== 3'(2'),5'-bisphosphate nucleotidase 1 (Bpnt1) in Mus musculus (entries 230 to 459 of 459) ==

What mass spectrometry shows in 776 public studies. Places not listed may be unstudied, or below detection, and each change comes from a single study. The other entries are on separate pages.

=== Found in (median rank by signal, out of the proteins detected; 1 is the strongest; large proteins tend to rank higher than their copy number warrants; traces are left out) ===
- bone marrow-derived macrophages  rank 1900 of 5600 (10 studies, middle half 1400 to 2200)
- marginal zone B cells  rank 1800 of 4900 (1 study)
- splenic marginal zone B cells  rank 1800 of 4900 (1 study)
- somites  rank 2200 of 7500 (1 study)
- cytotoxic T cells  rank 2100 of 6600 (5 studies, 1800 to 2800)
- RAW264.7 cells (Mus musculus with Streptococcus suis)  rank 1400 of 2800 (1 study)
- aortic root  rank 1300 of 2400 (1 study)
- cortical neurons  rank 1900 of 5200 (8 studies, middle half 1400 to 2300)
- bone marrow  rank 2300 of 7600 (2 studies, 2000 to 2500)
- tibialis anterior muscle  rank 1300 of 2400 (2 studies, 700 to 1900)
- TtT/GF cells  rank 1200 of 2000 (1 study)
- retinal progenitor cells  rank 1800 of 4700 (1 study)
- Ba/F3 cells  rank 1900 of 4900 (3 studies, 1700 to 2000)
- Hoxb8-derived macrophages  rank 1900 of 5100 (2 studies, 1800 to 2000)
- liver endothelial cells  rank 1700 of 4100 (1 study)
- Th2 cells  rank 2300 of 7200 (2 studies)
- neocortex  rank 1900 of 5100 (1 study)
- metaphase II oocytes  rank 1100 of 1600 (1 study)
- quadriceps muscle  rank 1500 of 3100 (3 studies, 840 to 1700)
- kidney abscess (Mus musculus with Staphylococcus aureus)  rank 1200 of 2100 (1 study)
- RAW264.7 cells  rank 1900 of 5100 (4 studies, 1800 to 2300)
- circle of Willis  rank 1700 of 4000 (1 study)
- ML-1 cells  rank 2300 of 7000 (1 study)
- embryo head  rank 2300 of 7400 (1 study)
- late 2-cell embryo  rank 2000 of 5200 (2 studies, 1900 to 2100)
- lung tumor-derived cells  rank 1200 of 1800 (1 study)
- pancreatic epithelial cells  rank 2000 of 5400 (1 study)
- heart infarct border zone  rank 1500 of 2900 (1 study)
- gonadal white adipocytes  rank 2400 of 7600 (1 study)
- kidney medullary cells  rank 1800 of 4200 (1 study)
- renal proximal tubule cells  rank 1300 of 2000 (1 study)
- bone marrow monocytes  rank 1800 of 4100 (1 study)
- blastocyst  rank 1900 of 4300 (4 studies, 1200 to 3000)
- cortical GFP-negative cells  rank 1800 of 3900 (2 studies, 1700 to 1800)
- CT26 cells  rank 1300 of 2100 (1 study)
- Th17 cells  rank 2200 of 6000 (1 study)
- triceps brachii muscle  rank 1300 of 2000 (1 study)
- embryonic cerebral cortex  rank 2300 of 6200 (2 studies, 1900 to 2700)
- MII oocytes  rank 2100 of 5200 (3 studies, 960 to 2200)
- lymph node T cells  rank 2400 of 7000 (1 study)
- neuroblastoma tumor  rank 2700 of 8200 (2 studies, 1600 to 3800)
- cardiac outflow tract  rank 2300 of 6200 (1 study)
- superior mesenteric artery  rank 1500 of 2400 (1 study)
- γδT17 cells  rank 2300 of 6100 (1 study)
- CD4+ T cells  rank 2400 of 6600 (8 studies, middle half 1800 to 3300)
- blood progenitor cells  rank 2800 of 8300 (1 study)
- mixed forebrain culture  rank 1800 of 3300 (1 study)
- late 1-cell embryo  rank 2200 of 5200 (2 studies)
- fibroblasts  rank 2500 of 6400 (2 studies, 2200 to 2700)
- neural stem cells  rank 2000 of 4000 (3 studies, 1200 to 2700)
- morula  rank 1800 of 3300 (3 studies, 1100 to 2100)
- cortical neurons (Mus musculus with West Nile virus)  rank 2200 of 4800 (1 study)
- Hoxb8 progenitor cells  rank 2200 of 4800 (1 study)
- bone marrow-derived macrophages (Mus musculus with Mycobacterium avium)  rank 1500 of 2100 (1 study)
- blood plasma  rank 1600 of 2400 (1 study)
- NIH-3T3 cells  rank 2400 of 5300 (6 studies, 2200 to 3600)
- macrophages  rank 2400 of 5500 (2 studies, 2200 to 2600)
- inhibitory forebrain neurons  rank 2100 of 3800 (1 study)
- bone marrow-derived dendritic cells  rank 2000 of 3200 (1 study)
- 3T3-L1 adipocytes  rank 1900 of 3000 (1 study)
- lung neutrophils  rank 2200 of 4000 (2 studies, 1800 to 2600)
- bone marrow pro/pre-B cells  rank 2300 of 4200 (1 study)
- forepaw  rank 2100 of 3500 (1 study)
- back skin  rank 2300 of 3600 (1 study)
- calvaria  rank 2700 of 4600 (1 study)
- preMegE bone marrow progenitors  rank 2600 of 4200 (1 study)
- liver-recruited macrophages  rank 2800 of 4600 (1 study)
- C2C12 cells  rank 3500 of 7200 (1 study)
- pelvis  rank 3300 of 6100 (1 study)
- C2C12 myotubes  rank 3100 of 5400 (2 studies, 2100 to 4100)
- naive CD4+ T cells  rank 2600 of 3800 (3 studies, 1600 to 2800)
- bone marrow inflammatory monocytes  rank 3500 of 6700 (1 study)
- activated splenocytes  rank 3000 of 5000 (1 study)
- hematopoietic progenitor cells  rank 3600 of 6600 (1 study)
- blood myeloid cells  rank 3500 of 6000 (1 study)
- femur  rank 3600 of 6200 (1 study)
- forearm bone  rank 3700 of 6400 (1 study)
- mammary xenograft tumor (Homo sapiens with Mus musculus)  rank 4500 of 8100 (1 study)
- mast cells  rank 4500 of 6600 (1 study)
- hippocampal graft (Homo sapiens with Mus musculus)  rank 4900 of 7600 (1 study)

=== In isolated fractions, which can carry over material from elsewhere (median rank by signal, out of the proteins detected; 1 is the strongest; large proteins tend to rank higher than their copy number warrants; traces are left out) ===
- intestinal organoids, mitochondria  rank 130 of 2700 (1 study)
- small intestine, extracellular vesicles  rank 84 of 900 (1 study)
- kidney, nuclear extract  rank 280 of 7200 (1 study)
- hippocampus, cytosol  rank 400 of 7800 (1 study)
- brown adipose tissue, mitochondria  rank 300 of 4300 (1 study)
- cancer-associated fibroblasts, culture medium  rank 300 of 3400 (1 study)
- cerebral cortex, cytosol  rank 500 of 8200 (1 study)
- kidney, mitochondria  rank 260 of 1600 (1 study)
- MC38 cells, culture medium  rank 280 of 1800 (1 study)
- cortical cultures, culture medium (Mus musculus with Human alphaherpesvirus 1)  rank 340 of 2600 (1 study)
- liver, cytoplasm  rank 580 of 6600 (1 study)
- kidney, extracted fraction  rank 350 of 2300 (1 study)
- MIN6 cells, culture medium  rank 250 of 1100 (1 study)
- embryonic fibroblasts, cytoplasm  rank 350 of 2000 (1 study)
- retina photoreceptor segments, photoreceptor segments  rank 440 of 3000 (1 study)
- cortical cultures, culture medium  rank 400 of 2500 (1 study)
- kidney tubular epithelial cells, mitochondria  rank 310 of 1400 (1 study)
- striatum, synaptic mitochondria  rank 260 of 1000 (1 study)
- striatum, synaptic membranes  rank 480 of 3000 (1 study)
- brain, synaptic vesicles  rank 500 of 3100 (1 study)
- brain, mitochondria  rank 440 of 2400 (3 studies, 370 to 560)
- astrocytes, culture medium  rank 600 of 3400 (1 study)
- pancreatic cancer cells, culture medium  rank 540 of 2800 (1 study)
- gonadal white adipocytes, culture medium  rank 850 of 6900 (1 study)
- cerebral cortex, synaptosomes  rank 860 of 6400 (2 studies, 710 to 1000)
- retina outer nuclear layer, outer nuclear layer  rank 620 of 3200 (1 study)
- hippocampus, soluble fraction  rank 440 of 1500 (1 study)
- hippocampus, synaptosomes  rank 810 of 4900 (4 studies, 750 to 1000)
- brain, membranes  rank 630 of 2800 (2 studies, 300 to 960)
- cerebellum, synaptic membranes  rank 650 of 3000 (1 study)
- stem cells, chromatin  rank 800 of 4300 (1 study)
- brain endothelial cells, culture medium  rank 560 of 2000 (1 study)
- prefrontal cortex, synaptic membranes  rank 710 of 3100 (1 study)
- synaptosomes  rank 740 of 3000 (1 study)
- heart, mitochondria  rank 750 of 3000 (1 study)
- heart left ventricle, soluble fraction  rank 860 of 3800 (1 study)
- liver, membranes  rank 820 of 3500 (1 study)
- striatum synaptosomes, synaptosomes  rank 700 of 2500 (1 study)
- iKras PDAC cells, OOPS organic phase  rank 740 of 2800 (1 study)
- liver, post-nuclear supernatant  rank 880 of 3800 (1 study)
- lung, nuclear extract  rank 1300 of 7400 (1 study)
- embryonic stem cells, nucleus  rank 940 of 4200 (1 study)
- hippocampus, synaptic membranes  rank 800 of 2900 (1 study)
- 8661 pancreatic cancer cells, culture medium  rank 760 of 2600 (1 study)
- brain, extracellular vesicles  rank 810 of 2900 (2 studies, 620 to 1000)
- liver, nuclear extract  rank 1200 of 6500 (1 study)
- bone marrow, cytoplasm  rank 1300 of 7300 (1 study)
- frontal cortex, synaptosomes  rank 820 of 2800 (1 study)
- small intestinal epithelial cells, cytosol  rank 1100 of 4900 (1 study)
- hepatic stellate cells, cytosol  rank 920 of 3100 (1 study)
- primary myoblasts, cytoplasm  rank 1100 of 3800 (1 study)
- striatum, synaptosomes  rank 1700 of 7800 (1 study)
- gastrocnemius muscle, soluble fraction  rank 1300 of 4300 (1 study)
- cerebral cortex, synaptoneurosomes  rank 2100 of 8600 (1 study)
- embryonic stem cells, chromatin  rank 2000 of 7900 (1 study)

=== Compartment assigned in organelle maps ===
- cytoplasm  liver

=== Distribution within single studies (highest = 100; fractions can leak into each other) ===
- kidney 100, liver 41, brain 35
- kidney 100, lung 10, spleen 7, thymus 4
- microglia 100, cultured microglia 50, BV-2 cells 47
- kidney 100, liver 47, brain 30
- kidney 100, brain 48, stomach 45, liver 40, down to bone marrow 11
- sciatic nerve 100, dorsal spinal cord 96, dorsal root ganglion 43, paw skin 32
- fractions of neural stem cells: cytosol 100, whole 45, nucleus 10
- fractions of 4T1 cells: motile vesicles 100, large extracellular vesicles 74, blebbisomes 69, 2800 g pellet 67, down to small extracellular vesicles 34

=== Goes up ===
- mTOR inhibitor (5 days) vs normal E4.5 [single pre-implantation mouse embryos]: 1.7-fold (n=4)
- leukemia with heterozygous mutant IL7R vs control pro/pre-B cells [sorted CD45-intermediate B220-intermediate IgM-negative pro- and pre-B cell precursors from bone marrow of mice]: 1.7-fold (n=3)
- 4 weeks vs 1 week of age [brain of C57BL/6J mice]: 1.7-fold (n=9)
- day 3 vs day 0 of reprogramming, wild-type [mouse embryonic fibroblasts and early iPSC colonies during reprogramming with Yamanaka factors]: 2.2-fold (n=3)
- day 3 vs day 0 of reprogramming, CYLD-deficient [mouse embryonic fibroblasts and early iPSC colonies during reprogramming with Yamanaka factors]: 1.8-fold (n=3)
- 2i + LIF medium vs serum + LIF medium [46C mouse embryonic stem cells]: 1.6-fold (n=2)
- differentiated enterocyte-like state (Wnt inhibition with IWP-2) vs crypt-like state (Wnt stimulation with CHIR99021) [mini-gut organoids grown from mouse Lgr5+ intestinal stem cells in Matrigel]: 7.6-fold (n=3)
- differentiated enterocyte-like state (Wnt inhibition with IWP-2) vs crypt-like state (Wnt stimulation with CHIR99021) [culture medium of mini-gut organoids grown from mouse Lgr5+ intestinal stem cells]: 6-fold (n=2)
- differentiated (Wnt inhibition, IWP-2) vs crypt-like (Wnt stimulation, CHIR99021) [mini-gut organoids grown in Matrigel from mouse Lgr5+ intestinal stem cells]: 7.8-fold (n=3)
- 4-OHT-induced Cdk8 deletion (Cdk8/19 knockout) vs ethanol vehicle [small intestinal organoids from VillinCreER T2 Cdk8 flox/flox Cdk19 knockout mice]: 2-fold (n=3)
- 4 weeks vs 1 week of age [kidney of C57BL/6J mice]: 3.1-fold (n=10)
- postnatal day 1 vs embryonic day 15.5, wild type [whole lenses of postnatal day 1 C57BL/6J mice vs whole lenses of embryonic day 15.5 C57BL/6J mice]: 1.8-fold (n=3)
- IMT vs vehicle, both on a chow diet [ultrapure mitochondria isolated from liver of adult male C57BL/6N mice on a chow diet]: 1.6-fold (n=3)
- IMT vs vehicle, both on a high-fat diet [ultrapure mitochondria isolated from liver of adult male C57BL/6N mice on a high-fat diet]: 1.9-fold (n=3)
- 4 weeks vs 1 week of age [liver of C57BL/6J mice]: 2.1-fold (n=10)
- 4F mini-oocytes (day 21) vs in vivo fully grown oocytes [oocyte-like cells (mini-oocytes) induced in culture from mouse embryonic stem cells vs fully grown oocytes collected from ovaries of mice]: 1.6-fold (n=3)
- 8F mini-oocytes (day 21) vs in vivo fully grown oocytes [oocyte-like cells (mini-oocytes) induced in culture from mouse embryonic stem cells vs fully grown oocytes collected from ovaries of mice]: 2-fold (n=3)
- DMXAA (4 h) vs DMSO [serum-free conditioned medium of mouse RAW264.7 macrophage cells]: 1.7-fold (n=3)
- 4 weeks vs 1 week of age [spleen of C57BL/6J mice]: 1.7-fold (n=10)

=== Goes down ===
- high-fat diet vs normal chow diet [aorta arch of adult male Ldlr-/- mice]: 1.6-fold (n=5)
- LPS + IL-4 stimulation vs naive [primary B cells from mouse lymph nodes, activated in culture]: 1.8-fold (n=3)
- activated vs naive [primary B cells from mouse lymph nodes]: 2.9-fold (n=3)
- LPS and IL-4 (24 h) vs naive [CD19+ B cells sorted from lymph nodes of adult C57BL/6 mice]: 1.8-fold (n=3)
- anti-CD40 (40 h) vs naive [B cells purified from lymph nodes of adult C57BL/6 mice]: 1.5-fold (n=3)
- anti-CD40 + IL-4 (40 h) vs naive [B cells purified from lymph nodes of adult C57BL/6 mice]: 2.1-fold (n=3)
- anti-IgM (40 h) vs naive [B cells purified from lymph nodes of adult C57BL/6 mice]: 1.8-fold (n=3)
- anti-IgM + anti-CD40 (40 h) vs naive [B cells purified from lymph nodes of adult C57BL/6 mice]: 1.9-fold (n=3); this study has 2 more such comparisons
- blastocyst vs full-grown oocyte [blastocysts from C57BL/6J female x PWK/PhJ male mice, cultured in vitro from 8-cell embryos vs full-grown oocytes of C57BL/6J female mice]: 2.4-fold (n=2)
- CD3/CD28 stimulation for 48 h vs not stimulated, Foxk1 knockout [CD8+ T cells from wild-type mice]: 2-fold (n=4)
- neonatal vs normal-hearing adult [cochleae of male BALB/c mice vs cochleae of adult male BALB/c mice]: 2.4-fold (n=3)
- DSS colitis day 80 vs healthy [decellularized extracellular matrix of colon from mice]: 2-fold (n=5)
- wild-type C. rodentium-attached cells (6 dpi) vs uninfected [EpCAM+ colonic epithelial cells sorted from distal colon of C57BL/6 mice]: 2.2-fold (n=3)
- CRM12 C. rodentium-attached cells (6 dpi) vs uninfected [EpCAM+ colonic epithelial cells sorted from distal colon of C57BL/6 mice]: 2-fold (n=3)
- CYLD-deficient vs wild-type, day 3 of reprogramming [mouse embryonic fibroblasts and early iPSC colonies during reprogramming with Yamanaka factors]: 2.7-fold (n=3)
- CYLD-deficient vs wild-type, day 4 of reprogramming [mouse embryonic fibroblasts and early iPSC colonies during reprogramming with Yamanaka factors]: 3.6-fold (n=3)
- 72 h of epiblast-like cell induction vs untreated [mouse embryonic stem cells (E14TG2a) differentiated towards epiblast-like cells]: 2-fold (n=4)
- serum/LIF steady state vs 2iL ground state [mouse E14Tg2a embryonic stem cells]: 1.5-fold (n=3)
- epiblast-like stem cells (72 h) vs 2iL ground state [mouse E14Tg2a embryonic stem cells]: 2.5-fold (n=3)
- 2iL to serum/LIF for 1 day vs 2iL [mouse E14Tg2a embryonic stem cells]: 2.1-fold (n=3)
- 2iL to serum/LIF for 3 days vs 2iL [mouse E14Tg2a embryonic stem cells]: 2.3-fold (n=3); this study has 2 more such comparisons
- 8 weeks high-fat diet vs 8 weeks regular chow [epididymal visceral white adipose tissue of mice]: 5.2-fold (n=5)
- 4 weeks high-fat diet then 4 weeks chow vs 8 weeks regular chow [epididymal visceral white adipose tissue of mice]: 2.8-fold (n=5)
- COX10 knockout vs wild type [gastrocnemius muscle of adult male mice]: 2-fold (n=3)
- 96 h vs 0 h [mouse embryonic stem cell-derived gastruloids]: 1.5-fold (n=3)
- 120 h vs 0 h [mouse embryonic stem cell-derived gastruloids]: 1.6-fold (n=3)
- day 4 neutrophils vs day 0 progenitors, control cells [neutrophils differentiated from mouse Hoxb8 cells for 4 days vs mouse Hoxb8 cell-derived progenitors, before differentiation]: 3-fold (n=3)
- wild-type Citrobacter rodentium infection vs uninfected [intestinal epithelial cells isolated from the colon of mice]: 1.3-fold (n=2)
- unilateral ureteral obstruction vs sham operation [kidney of adult mice]: 4.3-fold (n=5)
- DEN-induced tumor vs saline-treated liver [mitochondria isolated from liver of adult C3H/HeJ mice]: 1.5-fold (n=8)
- DEN-induced tumor vs nontumor tissue of DEN-treated mice [mitochondria isolated from liver of adult C3H/HeJ mice]: 2.1-fold (n=9)
- CCl4 vs olive oil control [liver of male C57BL/6 mice]: 1.4-fold (n=3)
- Lrrc58 knockdown vs scramble shRNA [liver of adult male C57BL/6J mice]: 1.5-fold (n=7)
- osmotic stress (sucrose 450 mosm/L, 24 h) vs control medium, both mock transfected [mouse embryonic fibroblast (MEF) cells]: 1.7-fold (n=5)
- osmotic stress (sucrose 450 mosm/L, 24 h) vs control medium, both Bpgm knockdown [mouse embryonic fibroblast (MEF) cells]: 1.5-fold (n=5)
- postnatal day 5 vs day 2 [oocytes isolated from mouse ovaries]: 1.9-fold (n=6)
- smooth muscle-specific LRP1 knockout vs wild type [superior mesenteric artery of 14-week-old mice]: 2.2-fold (n=4)

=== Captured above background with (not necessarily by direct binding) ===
- photocatalyst CAT-S labeling vs no-catalyst control [streptavidin pull-downs of mitochondrial proximity-labeled proteins from dissociated kidney cells of healthy C57BL/6 mice]: 3.2-fold (n=3)
- TMEM192-3xHA anti-HA LysoIP vs untagged background, cells without human APOE [anti-HA lysosome immunoprecipitates from mouse Neuro-2a neuroblastoma cells]: 11-fold (n=3)
- TMEM192-3xHA anti-HA LysoIP vs untagged background, cells expressing human APOE3 [anti-HA lysosome immunoprecipitates from mouse Neuro-2a neuroblastoma cells]: 25-fold (n=3)
- TMEM192-3xHA anti-HA LysoIP vs untagged background, cells expressing human APOE4 [anti-HA lysosome immunoprecipitates from mouse Neuro-2a neuroblastoma cells]: 16-fold (n=3)

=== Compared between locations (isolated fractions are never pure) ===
- MoVes vs small EVs [extracellular vesicles from mouse 4T1 breast cancer cells]: 3.3-fold higher (n=3)
- brain capillary fraction vs whole brain lysate [Mus musculus]: 3.5-fold lower (n=4)
- isolated brain endothelial cells vs full brain tissue [Mus musculus]: 1.9-fold lower (n=4)
- secretory progenitors and deep crypt secretory cells vs stem cells [Mus musculus]: 2.3-fold lower (n=3)
- GFP-positive interneurons vs GFP-negative cells, both sham [Mus musculus]: 2.6-fold higher (n=6)
- dorsal spinal cord vs dorsal root ganglia [Mus musculus]: 2.3-fold higher (n=6)
- nuclear extract vs cytosolic fraction [fractions of E14 mouse embryonic stem cells]: 7.1-fold lower (n=2)
- BFP-positive vs reporter-negative cells [FACS-sorted cells from mouse embryonic stem cell-derived gastruloids]: 2.4-fold higher (n=3)
- kidney vs brain [Mus musculus]: 2.9-fold higher (n=2)
- kidney vs brain [Mus musculus]: 3.2-fold higher (n=2)
- kidney vs liver, ZT4 [Mus musculus nuclear extract]: 5.7-fold higher (n=3)
- kidney vs liver, ZT7 [Mus musculus nuclear extract]: 4.5-fold higher (n=3)
- kidney vs liver, ZT10 [Mus musculus nuclear extract]: 2.5-fold higher (n=3)
- left atrium vs left ventricle [heart tissue of mice]: 1.8-fold lower (n=3)
- Lgr5-high cells vs Lgr5-low cells [Mus musculus]: 2-fold lower (n=12)
- liver vs brain [Mus musculus]: 1.5-fold higher (n=2)
- lung vs kidney [Mus musculus]: 11-fold lower (n=3)
- lung vs liver, ZT7 [Mus musculus nuclear extract]: 1.5-fold lower (n=3)
- lung vs liver, ZT10 [Mus musculus nuclear extract]: 3.9-fold lower (n=3)
- nucleus vs whole cell input [mouse neural stem cells]: 4.4-fold lower (n=4)
- nucleus vs cytosol [mouse neural stem cells]: 9.9-fold lower (n=4)
- preCFU-E vs preMegE, both wild type [Mus musculus]: 1.8-fold lower (n=3)
- outer nuclear layer vs photoreceptor segments, in control mice [Mus musculus]: 1.7-fold lower (n=6)
- right atrium vs right ventricle [heart tissue of mice]: 1.5-fold lower (n=3)
- thymus vs spleen [Mus musculus]: 2.2-fold lower (n=3)

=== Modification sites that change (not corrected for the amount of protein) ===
- Y293 phosphotyrosine (Q9Z0S1): Fgfr2 lacking exon 18 vs full-length Fgfr2 [mouse NMuMG mammary epithelial cells stably expressing the indicated construct]: 3-fold higher (n=3)